# Danio rerio gnsa – N-acetylglucosamine-6-sulfatase

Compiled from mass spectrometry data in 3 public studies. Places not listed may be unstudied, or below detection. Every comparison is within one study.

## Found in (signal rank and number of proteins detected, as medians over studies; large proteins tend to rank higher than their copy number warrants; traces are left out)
gastrointestinal tract; no. 990 of 1700 (1 study)
PAC2 cells; no. 3200 of 6400 (1 study)
ventricle; no. 3100 of 5000 (1 study)
atrium; no. 3500 of 5300 (1 study)

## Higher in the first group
day 14 (stationary phase) vs day 8 (exponential phase) [zebrafish PAC2 embryonic cell line cultured cells]: 2.5x (n=4)
day 28 (late stationary phase) vs day 4 (early exponential phase) [zebrafish PAC2 embryonic cell line cultured cells]: 1.6x (n=3)